# Homo sapiens FBXO11 – F-box only protein 11

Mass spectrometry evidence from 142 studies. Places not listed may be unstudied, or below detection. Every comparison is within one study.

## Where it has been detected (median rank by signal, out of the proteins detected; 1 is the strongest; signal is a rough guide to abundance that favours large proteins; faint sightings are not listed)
PEO1 cells  rank 760 of 6300 (1 study)
OVCAR-3 cells  rank 1100 of 7300 (1 study)
OV81.2 cells  rank 1400 of 7200 (1 study)
OV231 cells  rank 1500 of 7200 (1 study)
D283 Med cells  rank 2800 of 9600 (1 study)
MDA-MB-468 cells  rank 4200 of 11000 (1 study)
PANC-1 cells  rank 3600 of 7800 (1 study)
2-cell embryo  rank 3300 of 6100 (1 study)
HFFF-TERT fibroblasts (Homo sapiens with Human betaherpesvirus 5)  rank 3400 of 6200 (1 study)
RKO cells  rank 3700 of 7000 (5 studies, 3500 to 3900)
1321N1 cells  rank 4600 of 11000 (1 study)
N/TERT-1 keratinocytes  rank 3700 of 6900 (1 study)
SK-MEL-28 cells  rank 4700 of 11000 (1 study)
fibroblasts  rank 4000 of 7600 (1 study)
MAST109 cells  rank 4300 of 8700 (1 study)
MCF7 cells  rank 3800 of 6600 (5 studies, 3500 to 4600)
A549 cells (Homo sapiens with Influenza A virus)  rank 4400 of 8600 (1 study)
MIA PaCa-2 cells  rank 4100 of 7400 (2 studies, 3200 to 5000)
BT-20 cells  rank 4300 of 8100 (1 study)
iPSC-derived neural cells  rank 4400 of 8300 (1 study)
A549 cells (Homo sapiens with Simian adenovirus Y25 with Severe acute respiratory syndrome coronavirus 2)  rank 3900 of 6400 (1 study)
U2OS cells  rank 4300 of 7600 (7 studies, 3300 to 6800)
KBM-7 cells  rank 4300 of 7500 (1 study)
Ramos cells  rank 4100 of 6800 (1 study)
HCT116 cells  rank 4300 of 7500 (10 studies, middle half 3400 to 4800)
iPSC-derived microglia  rank 4000 of 6500 (1 study)
Huh7 cells  rank 4400 of 7600 (3 studies, 4100 to 5200)
fibroblasts (Homo sapiens with Human betaherpesvirus 5)  rank 4200 of 6900 (1 study)
Flp-In T-REx 293 cells  rank 4700 of 8300 (1 study)
neurons  rank 3900 of 5800 (1 study)
MDA-MB-231 cells  rank 4600 of 7900 (4 studies, 740 to 6100)
colon cancer cells  rank 4000 of 6100 (1 study)
A549 cells  rank 4200 of 6400 (7 studies, 3100 to 5800)
KCNR cells  rank 4900 of 8700 (1 study)
Mast97 cells  rank 4900 of 8700 (1 study)
cerebral organoids  rank 4100 of 6100 (1 study)
GP2d cells  rank 4200 of 6200 (1 study)
TIG-3 cells  rank 4300 of 6700 (1 study)
MEL202 R625G-DEG cells  rank 4700 of 7900 (1 study)
embryoid bodies  rank 4500 of 7200 (1 study)
HT-1080 cells  rank 4900 of 8500 (2 studies, 4600 to 5300)
A375 cells  rank 5000 of 8500 (2 studies, 4800 to 5200)
HEK293 cells  rank 4900 of 7900 (12 studies, middle half 4500 to 5500)
K562 cells  rank 4500 of 6600 (6 studies, 3100 to 5800)
HAP1 cells  rank 5000 of 8100 (2 studies, 4700 to 5200)
TEX cells  rank 4600 of 6800 (1 study)
IMR-90 cells  rank 5100 of 8500 (1 study)
foreskin fibroblasts  rank 4700 of 7200 (1 study)
induced pluripotent stem cells  rank 5000 of 7800 (5 studies, 4600 to 5200)
hESC-derived organoids  rank 4800 of 7200 (1 study)
MM.1S cells  rank 5100 of 8300 (1 study)
MD55A3 cells  rank 5000 of 7700 (1 study)
Flp-In 293 cells  rank 5000 of 7700 (1 study)
SUM159PT cells  rank 4900 of 7200 (1 study)
HT-29 cells  rank 5000 of 7500 (1 study)
Merkel cell carcinoma xenograft tumor (Homo sapiens with Mus musculus)  rank 6000 of 11000 (1 study)
LS180 cells  rank 6100 of 11000 (1 study)
HaCaT cells  rank 5300 of 8400 (1 study)
HEK293 Flp-In cells  rank 5400 of 8400 (1 study)
SH-SY5Y cells  rank 5500 of 9000 (6 studies, 3900 to 6300)
ARPE-19 cells  rank 5300 of 8300 (1 study)
Calu-3 cells  rank 5000 of 7400 (1 study)
HFFF-TERT fibroblasts (Homo sapiens with human cytomegalovirus)  rank 5000 of 7300 (1 study)
WM239A cells  rank 4900 of 7100 (1 study)
293T cells  rank 5100 of 7600 (1 study)
Jurkat cells  rank 5200 of 7700 (1 study)
SW480 cells  rank 5300 of 7900 (3 studies, 3600 to 5800)
SU.86.86 cells  rank 5300 of 7900 (1 study)
293T cells (Homo sapiens with Severe acute respiratory syndrome coronavirus 2)  rank 5200 of 7600 (1 study)
SNU-C5 cells (Homo sapiens with Escherichia coli)  rank 5700 of 9100 (1 study)
kidney tubular epithelial cells  rank 5700 of 9200 (1 study)
HepG2 cells  rank 5700 of 8900 (2 studies, 5000 to 6400)
SNU-C5 cells  rank 5400 of 8000 (1 study)
T-ALL cells  rank 5200 of 7500 (1 study)
Huh7 cells (Homo sapiens with Severe acute respiratory syndrome coronavirus 2)  rank 5300 of 7600 (1 study)
SEM cells  rank 5500 of 8100 (1 study)
HEK293T cells  rank 5500 of 8200 (4 studies, 4900 to 6400)
SW620 cells  rank 5400 of 7900 (1 study)
JJN-3 cells  rank 5600 of 8400 (1 study)
NCI-H929 cells  rank 5600 of 8500 (1 study)
OCI-Ly1 cells  rank 5500 of 7900 (1 study)
lymphoma cell lines  rank 6000 of 9100 (1 study)
OPM-2 cells  rank 5600 of 8100 (1 study)
KYSE-270 cells  rank 5700 of 8300 (1 study)
PSN1 cells  rank 6000 of 8900 (1 study)
T-REx-293 cells  rank 6200 of 8900 (1 study)
iPSC-derived cardiomyocytes  rank 7100 of 11000 (1 study)

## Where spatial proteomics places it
nucleus  U2OS cells, NCI-H1568 cells, Flp-In 293 cells, iNeurons
high-density nucleosol, including ribosome  HCC827 cells, MCF7 cells, U251 cells

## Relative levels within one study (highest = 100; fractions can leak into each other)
MIA PaCa-2 cells 100, PANC-1 cells 34, SW1990 cells 27, HPAC cells 16, down to AsPC-1 cells 1
fractions of neural stem cells: nucleus 100, cytosol 43, whole 42

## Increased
human ASC/TERT1 adipose-derived mesenchymal stem cells carrying an empty vector | osteogenic induction for 14 days vs growth medium (day 0), mock control cells | quantified only in mock day 14 (n=3)
human ASC/TERT1 adipose-derived mesenchymal stem cells carrying a control shRNA vector | osteogenic induction for 14 days vs growth medium (day 0), control shRNA cells | quantified only in shCtrl day 14 (n=3)
human HEK293T cells | MLN4924 (2 µM, 24 h) vs DMSO | 2.4× (n=3)
human HEK293T cells | chronic heat stress 39 °C for 1 day vs 37 °C, wild type | 1.7× (n=3)
human HEK293T cells | MG132 vs DMSO in complete medium | 2.1× (n=4)
human HEK293T cells | MLN4924 vs DMSO in complete medium | 3× (n=4)
human HFFF-TERT fibroblasts | MG132 (from 2 h after infection) vs no MG132, in vaccinia virus infection at 12 h | 1.5× (n=3)
human IMR90 lung fibroblasts | 8 uM Bortezomib (4 h) vs untreated, proliferative cells | 1.5× (n=4)
human IMR90 lung fibroblasts | 8 uM Bortezomib (4 h) vs untreated, senescent cells | 1.7× (n=4)
human KOLF2.1J iPSCs differentiated into neurons in culture | day 7 of neuronal differentiation vs undifferentiated iPSCs | 2× (n=5)
human KOLF2.1J iPSCs differentiated into neurons in culture | day 10 of neuronal differentiation vs undifferentiated iPSCs | 2.4× (n=5)
human KOLF2.1J iPSCs differentiated into neurons in culture | day 14 of neuronal differentiation vs undifferentiated iPSCs | 2.9× (n=5)
human KOLF2.1J iPSCs differentiated into neurons in culture | day 21 of neuronal differentiation vs undifferentiated iPSCs | 2.8× (n=5)
human KOLF2.1J iPSCs differentiated into neurons in culture | day 28 of neuronal differentiation vs undifferentiated iPSCs | 2× (n=5)
in vitro differentiated human SGBS adipocytes | 10 µM TCBPA vs DMSO (8 days) | 1.5× (n=4)
human TOV-112D ovarian cancer cells treated with transfection reagent | tRNALeu(TAA) transfection vs no tRNA, both with 100 nM camptothecin | 1.7× (n=3)

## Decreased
human A549 lung epithelial cells | A. baumannii outer membrane vesicles (100 μg/ml, 3 h) vs PBS | 1.3× (n=5)
human A549-ACE2 cells | SARS-CoV-2 infection (24 h) vs uninfected | 1.4× (n=2)
human Calu-3 cells | SARS-CoV-2 infection (24 h) vs mock | 1.4× (n=3)
cultured human cells (FamC set) | Torin vs DMSO | 1.4× (n=4)
human HEK293 cells | BI03058451 (1 µM, 24 h) vs DMSO | 1.7× (n=3)
human HEK293 cells | cycloheximide (100 µg/ml, 24 h) vs DMSO | 1.8× (n=3)
human HEK293 cells | CC-885 (1 µM, 24 h) vs DMSO | 1.7× (n=3)
human HEK293T cells | DMAC1 knockout vs wild type | quantified only in wild type (n=3)
human HMC3 microglial cells | narciclasine (24 h) vs DMSO | 2.2× (n=3)
human HMC3 microglial cells | Torin2 (24 h) vs DMSO | 1.6× (n=3)
proliferative early-passage human IMR90 lung fibroblasts | Inflachromene (5 days) vs untreated | 1.9× (n=3)
H9 human embryonic stem cells differentiating into induced neurons by NGN2 induction | day 4 vs day 0 of neuronal differentiation | 1.4× (n=2)
H9 human embryonic stem cells differentiating into induced neurons by NGN2 induction | day 6 vs day 0 of neuronal differentiation | 1.3× (n=2)
H9 human embryonic stem cells differentiating into induced neurons by NGN2 induction | day 10 vs day 0 of neuronal differentiation | 1.3× (n=2)
H9 human embryonic stem cells differentiating into induced neurons by NGN2 induction | day 12 vs day 0 of neuronal differentiation | 1.3× (n=2)
human iPSC-derived endothelial cells vs human induced pluripotent stem cells | iPSC-derived endothelial cells (day 21) vs undifferentiated iPSCs | 3.4× (n=3)
human LM3 hepatocellular carcinoma cells | MALAT1 knockdown vs negative control | quantified only in control (n=3)
human LNCaP cells | compound T (48 h) vs DMSO | 1.6× (n=3)
human MCF7 breast cancer cells | tamoxifen-resistant (TAMR) vs parental, both serum-starved and unstimulated | 2.1× (n=3)
human MDA-MB-231 breast cancer cells | palbociclib (7 days) vs DMSO, in serum-containing medium | 1.9× (n=2)
human MDA-MB-231 breast cancer cells | palbociclib (7 days) vs DMSO, serum-free medium for the last 24 h | 1.6× (n=3)
human PaTu-8988T pancreatic cancer cells | 5 uM brequinar (24 h) vs DMSO | 1.4× (n=3)
human PC3 cells | compound T (48 h) vs DMSO | 2.3× (n=3)
human SH-SY5Y neuroblastoma cells | differentiation for 10 days vs undifferentiated, wild type | 2.1× (n=3)
human WI-38 fibroblast cells | aging vs control | 3×

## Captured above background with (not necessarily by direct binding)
anti-HA affinity purifications from human cells stably expressing HA-tagged constructs | C-terminally tagged ULK1 pull-down vs HA-miniTURBO-GFP | 14× (n=3)
anti-GFP pull-downs from human cultured cells | GFP-TAF2-IDR pull-down vs control pull-down | 3.3× (n=4)
tagged-bait pull-downs from human Flp-In T-REx 293 cells | ADAR1 p110 wild-type bait vs GFP control bait, no interferon | quantified only in p110 WT untreated (n=3)
tagged-bait pull-downs from human Flp-In T-REx 293 cells | ADAR1 p110 wild-type bait vs GFP control bait, interferon treated | quantified only in p110 WT IFN (n=3)
tagged-bait pull-downs from human Flp-In T-REx 293 cells | ADAR1 p150 wild-type bait vs GFP control bait, interferon treated | quantified only in p150 WT IFN (n=3)
anti-HA pull-downs from FBXO31-knockout human HEK293T cells expressing HA-FBXO31(ΔF-box, D334N) vs FBXO31-knockout human HEK293T cells without HA-tagged bait, anti-HA pull-downs | HA-FBXO31(ΔF-box, D334N) pull-down vs no-bait control, untreated cells | 12× (n=3)
DNA-bait pull-downs from extracts of human acute leukemia cells | wild-type consensus motif bait vs mutated consensus motif bait | 5.3× (n=4)
RNA affinity purifications with NEAT1 5' probes from nuclei of human MCF7 cells vs RNA affinity purifications with control LINC00698 probes from nuclei of human MCF7 cells | NEAT1 probe pull-down vs control LINC00698 probe pull-down, untreated cells | 8.2× (n=3)
RNA affinity purifications with NEAT1 5' probes from nuclei of human MCF7 cells vs RNA affinity purifications with control LINC00698 probes from nuclei of human MCF7 cells | NEAT1 probe pull-down vs control LINC00698 probe pull-down, Nutlin-3a-treated cells | 9.7× (n=3)
RNA affinity purifications with NEAT1 5' probes from nuclei of human MCF7 cells vs RNA affinity purifications with control LINC00698 probes from nuclei of human MCF7 cells | NEAT1 probe pull-down vs control LINC00698 probe pull-down, hydroxyurea-treated cells | 13× (n=3)

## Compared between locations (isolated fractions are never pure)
Homo sapiens CD4+ T cells | nucleus vs cytosol, resting cells | 3.7× higher (n=3)
human neural stem cells | nucleus vs whole cell input | 2.4× higher (n=4)
human neural stem cells | nucleus vs cytosol | 2.3× higher (n=4)

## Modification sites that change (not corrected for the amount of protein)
S143 phosphorylation (Q86XK2): human cardiac myocytes (HCM) in culture | 10% serum (10 min) vs untreated | 3.2× higher (n=4)